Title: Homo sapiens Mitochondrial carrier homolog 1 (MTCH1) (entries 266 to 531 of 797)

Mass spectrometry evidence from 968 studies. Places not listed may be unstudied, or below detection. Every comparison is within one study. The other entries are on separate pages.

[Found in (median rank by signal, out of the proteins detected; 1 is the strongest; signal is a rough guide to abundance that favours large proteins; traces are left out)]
  OV81.2 cells; rank 2400 of 7200 (1 study)
  VL-17A cells; rank 2300 of 6100 (1 study)
  U-87 MG cells; rank 2500 of 7400 (3 studies, 890 to 3800)
  HT-1080 cells; rank 2400 of 6600 (4 studies, 1700 to 2500)
  SK-N-BE(2) cells; rank 2400 of 6600 (2 studies, 2100 to 2600)
  THP-1 cells; rank 2200 of 5900 (13 studies, middle half 1600 to 3200)
  leukemic stem/progenitor cells; rank 2600 of 7800 (1 study)
  paraganglioma; rank 1700 of 3500 (1 study)
  MV4-11 cells; rank 2500 of 7400 (3 studies, 2000 to 3100)
  OVCAR-8 cells; rank 2300 of 6300 (2 studies, 960 to 3700)
  92-1 cells; rank 1600 of 2900 (1 study)
  H460 cells; rank 2400 of 6500 (1 study)
  SK-MEL-2 cells; rank 2400 of 6600 (1 study)
  LS180 cells; rank 3100 of 11000 (1 study)
  OE19 cells; rank 1700 of 3200 (1 study)
  A375R cells; rank 2200 of 5600 (1 study)
  1321N1 cells; rank 3100 of 11000 (1 study)
  Panc 10.05 cells; rank 2200 of 5500 (1 study)
  enteroids; rank 2400 of 6300 (1 study)
  UPMD2 cells; rank 1700 of 3200 (1 study)
  SW480 cells; rank 2500 of 6900 (7 studies, 1400 to 3300)
  PeTa cells; rank 1800 of 3700 (1 study)
  HEK293T cells; rank 2300 of 5800 (33 studies, middle half 1700 to 3200)
  kidney tubular epithelial cells; rank 2900 of 9200 (1 study)
  TIG-3 cells; rank 2500 of 6700 (1 study)
  skeletal muscle; rank 2000 of 4400 (4 studies, 1600 to 2800)
  MDA-MB-231 cells; rank 2100 of 5000 (26 studies, middle half 1700 to 2400)
  Capan-2 cells; rank 2100 of 4900 (1 study)
  pheochromocytoma cells; rank 1800 of 3600 (1 study)
  CD8+ T cell clones; rank 1600 of 2800 (1 study)
  monocytes; rank 1600 of 2800 (1 study)
  KM12C cells; rank 2500 of 6800 (1 study)
  IMR-32 cells; rank 1700 of 3200 (1 study)
  astrocytes; rank 2100 of 4800 (2 studies, 1600 to 2600)
  OCI-Ly1 cells; rank 2700 of 7900 (1 study)
  cortical organoids; rank 2100 of 4900 (4 studies, 1200 to 2300)
  thyroid; rank 1400 of 2200 (1 study)
  parietal cortex; rank 1900 of 3700 (1 study)
  UMRC-2 cells; rank 1500 of 2400 (1 study)
  DAOY cells; rank 2400 of 5900 (2 studies, 1500 to 3300)
  hepatocyte spheroids; rank 1700 of 3200 (3 studies, 1600 to 1800)
  A549 cells (Homo sapiens with Human adenovirus C serotype 5); rank 2300 of 5600 (1 study)
  monocyte-derived macrophages; rank 2300 of 5700 (6 studies, 1200 to 2800)
  A549-hACE2 cells; rank 2500 of 6700 (1 study)
  cardiac endothelial cells; rank 2800 of 8400 (1 study)
  iPSC-derived neuronal cells; rank 2700 of 7600 (1 study)
  pancreatic tumor; rank 2800 of 8200 (2 studies, 2100 to 3500)
  2102Ep cells; rank 1800 of 3200 (1 study)
  lentoid bodies; rank 2900 of 8700 (1 study)
  NB1 cells; rank 2800 of 8300 (2 studies, 2000 to 3600)
  A549-hACE2 cells (Homo sapiens with Severe acute respiratory syndrome coronavirus 2); rank 2600 of 6700 (1 study)
  nasal mucosa; rank 2000 of 4000 (1 study)
  left atrium; rank 2300 of 5300 (1 study)
  myotubes; rank 1900 of 3700 (2 studies, 1700 to 2100)
  liver endothelial cells; rank 2900 of 8400 (1 study)
  cytotrophoblast progenitor cells; rank 1700 of 2900 (1 study)
  cerebral organoids; rank 2600 of 6800 (5 studies, 1700 to 3700)
  LS174T cells; rank 2400 of 6000 (1 study)
  pancreatic β-like cell spheroids; rank 1500 of 2400 (1 study)
  K562 cells; rank 2600 of 7000 (15 studies, middle half 2100 to 3500)
  U251 cells; rank 2300 of 5400 (3 studies, 1700 to 2500)
  AML blasts; rank 2400 of 5800 (2 studies, 1400 to 3400)
  AGS cells; rank 2300 of 5300 (3 studies, 1500 to 2600)
  1BR3-hTERT cells; rank 2700 of 7400 (1 study)
  pancreatic stroma; rank 2300 of 5300 (1 study)
  patient-derived glioblastoma cells; rank 2000 of 4100 (1 study)
  nasal epithelium ALI culture (Homo sapiens with Severe acute respiratory syndrome coronavirus 2); rank 2100 of 4300 (1 study)
  tumor; rank 2500 of 6200 (1 study)
  MIA PaCa-2 cells; rank 2500 of 6100 (8 studies, middle half 2100 to 3100)
  lung tumor; rank 2400 of 5700 (4 studies, 2200 to 2700)
  ChiPS4 cells; rank 2000 of 3900 (1 study)
  HMC3 cells; rank 2900 of 8100 (2 studies, 2000 to 3700)
  cultured cancer cells; rank 2900 of 8300 (1 study)
  Huh7 cells (Homo sapiens with SARS coronavirus); rank 2600 of 6500 (1 study)
  internal thoracic artery endothelial cells; rank 1800 of 3000 (1 study)
  22Rv1 cells; rank 2400 of 5600 (6 studies, 1400 to 4600)
  CD4+ T cells; rank 2900 of 7700 (2 studies, 1100 to 4700)
  HPAF-II cells; rank 2300 of 4900 (1 study)
  HCC1937 cells; rank 2100 of 4100 (1 study)
  KGN cells; rank 2200 of 4600 (2 studies, 2100 to 2300)
  Caco-2 cells (Homo sapiens with Severe acute respiratory syndrome coronavirus 2); rank 2300 of 5100 (4 studies, 1800 to 2700)
  brainstem organoids; rank 1800 of 3000 (1 study)
  gastric cancer cell lines; rank 2800 of 7500 (1 study)
  midbrain organoids; rank 2600 of 6300 (1 study)
  brown adipocytes; rank 1800 of 3100 (1 study)
  hepatocyte-like cells; rank 1900 of 3300 (1 study)
  retinal pigment epithelium; rank 2800 of 7100 (1 study)
  NCI-H838 cells; rank 1800 of 3100 (1 study)
  LPS141 cells; rank 2700 of 6600 (1 study)
  femoral artery; rank 2000 of 3600 (1 study)
  Panc-1 cells; rank 2700 of 6600 (5 studies, 1700 to 2900)
  BLM cells; rank 2900 of 7700 (1 study)
  monocytes (Homo sapiens with Zika virus); rank 1800 of 2800 (1 study)
  SUM159PT cells; rank 2500 of 5600 (2 studies, 2200 to 2700)
  melanoma; rank 2600 of 6100 (2 studies)
  THP-1 cells (Homo sapiens with Semliki Forest virus); rank 2300 of 4900 (1 study)
  H4 cells; rank 2400 of 5100 (1 study)
  HAP1 cells; rank 2800 of 7100 (10 studies, middle half 2600 to 3300)
  chronic lymphocytic leukemia cells; rank 2100 of 4000 (2 studies, 1400 to 2900)
  aortic endothelial cells; rank 3100 of 8600 (1 study)
  endothelial cells; rank 2200 of 4300 (1 study)
  nasal epithelium ALI culture; rank 2200 of 4300 (1 study)
  HEK293A cells; rank 2200 of 4400 (1 study)
  A549 cells; rank 2700 of 6500 (21 studies, middle half 2300 to 3400)
  esophagus; rank 2600 of 5800 (3 studies, 2100 to 2700)
  HBEC3-KT cells; rank 2300 of 4600 (1 study)
  HCT116 cells; rank 2700 of 6500 (18 studies, middle half 2200 to 3100)
  kidney endothelial cells; rank 3100 of 8500 (1 study)
  iPSC-derived microglia; rank 2700 of 6500 (3 studies, 1000 to 3000)
  Hep3B2.1-7 cells; rank 2800 of 6600 (1 study)
  brain endothelial cells; rank 3100 of 8500 (1 study)
  testis; rank 2600 of 5700 (1 study)
  NCI-H292 cells; rank 2600 of 6000 (1 study)
  dermal lymphatic endothelial cells; rank 2300 of 4600 (1 study)
  SW620 cells; rank 2800 of 6800 (3 studies, 2000 to 3500)
  iPSC-derived retinal pigment epithelium; rank 3000 of 7600 (1 study)
  NCH82 cells; rank 1700 of 2600 (1 study)
  Ishikawa cells; rank 2500 of 5400 (2 studies, 2300 to 2700)
  SK-N-BE(2) cells (Homo sapiens with Human alphaherpesvirus 3); rank 2600 of 5600 (1 study)
  SaOS-2 cells; rank 2900 of 7000 (1 study)
  renal proximal tubular epithelial cells (Homo sapiens with BK polyomavirus); rank 3000 of 7500 (1 study)
  brain microvascular endothelial cells; rank 2500 of 5100 (4 studies, 2200 to 4700)
  GAMG cells; rank 2900 of 7000 (2 studies, 2300 to 3500)
  KM12 cells; rank 2800 of 6700 (1 study)
  low-grade serous ovarian cancer cells; rank 2000 of 3400 (1 study)
  platelets; rank 2100 of 3500 (3 studies, 1600 to 2400)
  T-REx-293 cells; rank 2900 of 7100 (2 studies, 2700 to 3200)
  synovial fibroblasts; rank 2700 of 6000 (1 study)
  myoblasts (Homo sapiens with Zika virus); rank 2000 of 3300 (1 study)
  mesenchymal stem cells; rank 2000 of 3300 (3 studies, 920 to 3500)
  iPSC-derived cortical neurons; rank 2600 of 5500 (2 studies, 1900 to 3200)
  frontal cortex; rank 2100 of 3700 (5 studies, 900 to 2900)
  U937 cells; rank 2600 of 5700 (4 studies, 2400 to 4000)
  SK-BR-3 cells; rank 2300 of 4400 (2 studies, 1700 to 2900)
  keratinocytes; rank 2200 of 4000 (4 studies, 900 to 2700)
  myocardium; rank 1900 of 2800 (1 study)
  PSN1 cells; rank 3300 of 8900 (1 study)
  lung endothelial cells; rank 3300 of 8500 (1 study)
  renal proximal tubular epithelial cells; rank 3100 of 7500 (1 study)
  bone marrow mesenchymal stromal cells; rank 2500 of 4800 (2 studies, 970 to 4000)
  peripheral blood leukemia cells; rank 2700 of 5600 (3 studies, 2600 to 3100)
  pluripotent stem cell-derived neurons; rank 2300 of 4100 (1 study)
  hepatic progenitor cells; rank 2100 of 3400 (1 study)
  myoblasts; rank 2100 of 3400 (1 study)
  MDA-MB-231-LM2 cells; rank 2700 of 5600 (1 study)
  HFFF-TERT fibroblasts (Homo sapiens with Vaccinia virus); rank 3000 of 6900 (2 studies)
  occipital cortex; rank 2200 of 3800 (1 study)
  HFFF-TERT fibroblasts; rank 3000 of 6900 (2 studies)
  sensorimotor cortex; rank 2100 of 3200 (1 study)
  SiHa cells (Homo sapiens with Human papillomavirus type 16); rank 2300 of 3900 (1 study)
  OECM-1 cells; rank 3000 of 6700 (1 study)
  temporal lobe; rank 2200 of 3800 (1 study)
  A549 cells (Homo sapiens with Simian adenovirus Y25 with Severe acute respiratory syndrome coronavirus 2); rank 2900 of 6400 (1 study)
  SKOV3-IP1 cells; rank 2900 of 6300 (1 study)
  SK-N-BE(2)-C cells; rank 2500 of 4700 (1 study)
  HepAD38 cells; rank 2400 of 4400 (1 study)
  Tig120 fibroblasts; rank 2200 of 3500 (1 study)
  CD4+ CAR-T cells; rank 2600 of 5100 (1 study)
  colon; rank 2500 of 4400 (3 studies, 950 to 2700)
  HUVEC; rank 3000 of 6500 (5 studies, 790 to 3800)
  breast; rank 3000 of 6600 (2 studies, 2700 to 3300)
  glioblastoma tumor; rank 2100 of 3100 (1 study)
  skeletal muscle myotubes; rank 2200 of 3400 (2 studies, 2100 to 2300)
  astrocytes (Homo sapiens with Severe acute respiratory syndrome coronavirus 2); rank 2800 of 5600 (1 study)
  OMM2.5 cells; rank 2200 of 3400 (1 study)
  subcutaneous adipose tissue; rank 2600 of 4800 (2 studies, 2000 to 3200)
  HFFF-TERT fibroblasts (Homo sapiens with Human betaherpesvirus 5); rank 3100 of 7000 (2 studies, 2600 to 3600)
  UM-UC-3 cells; rank 2700 of 5200 (1 study)
  middle temporal gyrus; rank 2100 of 3200 (1 study)
  ovarian clear cell carcinoma cells; rank 2900 of 6100 (1 study)
  peripheral blood mononuclear cells; rank 3000 of 6300 (3 studies, 1600 to 3800)
  neurons; rank 2900 of 5800 (1 study)
  AML cells; rank 2900 of 5700 (3 studies, 2300 to 3800)
  coronary artery smooth muscle cells; rank 2400 of 4000 (1 study)
  peripheral blood AML blasts; rank 2800 of 5500 (1 study)
  DU145 cells; rank 3000 of 6200 (2 studies, 2400 to 3600)
  astrocytes (Homo sapiens with Human immunodeficiency virus 1 with Severe acute respiratory syndrome coronavirus 2); rank 2800 of 5600 (1 study)
  HMy2.C1R cells; rank 3400 of 7700 (1 study)
  MUTZ-3 cells; rank 2500 of 4200 (1 study)
  intestinal epithelial cell monolayers; rank 2800 of 5500 (1 study)
  germinal vesicle oocytes; rank 3000 of 6000 (1 study)
  adipose-derived stem cells; rank 2100 of 3100 (1 study)
  rectal cancer; rank 2400 of 4000 (1 study)
  pancreatic cancer cell lines; rank 2300 of 3500 (1 study)
  T cells; rank 2700 of 4800 (2 studies, 2400 to 2900)
  SK-N-SH cells (Homo sapiens with West Nile virus); rank 2200 of 3200 (1 study)
  SK-N-SH cells; rank 2200 of 3300 (1 study)
  MEL202 R625G-DEG cells; rank 3500 of 7900 (1 study)
  SEM cells; rank 3500 of 8100 (1 study)
  H4 neuroglioma cells; rank 2300 of 3500 (1 study)
  monocyte-derived mature dendritic cells (Homo sapiens with Human alphaherpesvirus 1); rank 2400 of 3900 (1 study)
  Ewing sarcoma cells; rank 3300 of 7300 (1 study)
  colorectal cancer organoids; rank 3100 of 6400 (1 study)
  fibroblasts (Homo sapiens with human cytomegalovirus); rank 3200 of 6600 (1 study)
  HGEK-16 gingival keratinocytes (Homo sapiens with Aggregatibacter actinomycetemcomitans); rank 2200 of 3300 (1 study)
  Huh7 xenograft tumor (Homo sapiens with Mus musculus); rank 2600 of 4400 (1 study)
  stem cell-derived cerebral organoids; rank 2900 of 5600 (1 study)
  OKF6/TERT1 cells; rank 2500 of 4100 (1 study)
  HGEK-16 gingival keratinocytes (Homo sapiens with Aggregatibacter aphrophilus with Aggregatibacter actinomycetemcomitans); rank 2300 of 3300 (1 study)
  transplanted colon organoids; rank 2700 of 4700 (1 study)
  bone marrow mesenchymal stem cells; rank 2900 of 5500 (2 studies, 2100 to 3800)
  meibomian gland carcinoma cells; rank 2400 of 3800 (1 study)
  LNCaP cells; rank 3100 of 6300 (5 studies, 1800 to 3600)
  ovarian carcinoma; rank 2600 of 4400 (1 study)
  brain organoids (Homo sapiens with Oropouche virus); rank 2900 of 5200 (1 study)
  colon mucosa; rank 2700 of 4600 (2 studies, 2400 to 2900)
  A549 cells (Homo sapiens with Severe acute respiratory syndrome coronavirus 2); rank 3100 of 6000 (2 studies, 2700 to 3400)
  colon cancer cells; rank 3100 of 6100 (1 study)
  Jurkat cells; rank 3300 of 6800 (11 studies, middle half 2400 to 4000)
  pancreatic duct-like organoids; rank 2900 of 5200 (2 studies, 2300 to 3500)
  low-grade serous ovarian carcinoma cell lines; rank 3000 of 5500 (1 study)
  pleura; rank 3000 of 5500 (1 study)
  ECRF24 cells; rank 2300 of 3300 (1 study)
  JeKo-1 cells; rank 3000 of 5500 (1 study)
  IGROV1 cells; rank 2900 of 5200 (1 study)
  soleus muscle; rank 2400 of 3600 (1 study)
  colon organoids; rank 3500 of 7500 (1 study)
  breast tumor; rank 2800 of 4700 (4 studies, 1400 to 3600)
  HLE-B3 cells; rank 2800 of 4600 (1 study)
  bronchoalveolar lavage fluid; rank 2800 of 4600 (1 study)
  HCT-15 cells; rank 3000 of 5400 (1 study)
  A2780 cells; rank 3600 of 7600 (2 studies, 2600 to 4600)
  stem cell-derived islets; rank 2800 of 4700 (1 study)
  urothelial cells; rank 3600 of 7500 (1 study)
  KBM-7 cells; rank 3600 of 7500 (1 study)
  osteoblasts; rank 3500 of 7100 (1 study)
  DLD-1 cells; rank 3700 of 7800 (4 studies, 2800 to 4500)
  urothelial cells (Homo sapiens with BK polyomavirus); rank 3600 of 7500 (1 study)
  SCaBER cells; rank 3100 of 5400 (1 study)
  double-positive cells; rank 3200 of 5800 (1 study)
  foreskin fibroblasts; rank 3000 of 5100 (2 studies, 1400 to 4600)
  osteosarcoma cells; rank 3500 of 7100 (1 study)
  hTERT RPE-1 cells; rank 3700 of 7800 (2 studies, 2900 to 4500)
  urinary bladder; rank 2900 of 4600 (1 study)
  HEK293T cells (Homo sapiens with Severe acute respiratory syndrome coronavirus 2); rank 3100 of 5200 (1 study)
  HEL cells; rank 3200 of 5500 (1 study)
  H9 embryonic stem cells; rank 2900 of 4600 (1 study)
  SH-SY5Y cells; rank 4000 of 8400 (7 studies, 1700 to 6200)
  MM.1S cells; rank 3500 of 6400 (4 studies, 3300 to 5600)
  cervical squamous cell carcinoma cells; rank 3500 of 6300 (1 study)
  ERα-CALUX cells; rank 3000 of 4700 (1 study)
  neural progenitor cells; rank 3800 of 7300 (3 studies, 2100 to 3800)
  N/TERT keratinocytes; rank 3000 of 4700 (1 study)
  NT2-D1 cells; rank 3100 of 4800 (1 study)
  colorectal adenoma; rank 3200 of 5200 (2 studies, 2900 to 3500)
  pancreatic stellate cells; rank 2900 of 4200 (1 study)
  LNCaP AI cells; rank 3600 of 6700 (1 study)
  HL-60 cells; rank 3400 of 5700 (3 studies, 3100 to 3700)
  T-ALL cells; rank 3900 of 7500 (1 study)
  head and neck squamous cell carcinoma tumor; rank 4300 of 9200 (1 study)
  pelvis bone marrow; rank 3300 of 5500 (1 study)
  CD8+ CAR-T cells; rank 3600 of 6400 (1 study)
  A549-ACE2 cells; rank 3400 of 5700 (3 studies, 3200 to 4100)
  A549 cells (Homo sapiens with Influenza B virus); rank 3300 of 5300 (1 study)
  iPSC-derived myoblasts; rank 3400 of 5700 (1 study)
  MOLT-4 cells; rank 3500 of 6100 (1 study)
  LP-1 cells; rank 4100 of 8100 (1 study)
  cancer cell lines; rank 3800 of 6900 (2 studies, 3400 to 4100)
  A375 cells; rank 3500 of 6100 (9 studies, middle half 2700 to 4100)
  luminal progenitor cells; rank 3500 of 5800 (1 study)
  A549-ACE2 cells (Homo sapiens with Severe acute respiratory syndrome-related coronavirus); rank 3400 of 5700 (1 study)
  A549-ACE2 cells (Homo sapiens with Severe acute respiratory syndrome coronavirus 2); rank 3400 of 5700 (3 studies, 3400 to 4000)
  HUVEC-CS cells; rank 3500 of 5900 (1 study)
  Kasumi-1 cells; rank 3600 of 5900 (1 study)
  NCI-H1568 cells; rank 3900 of 7200 (1 study)
  MAST109 cells; rank 4400 of 8700 (1 study)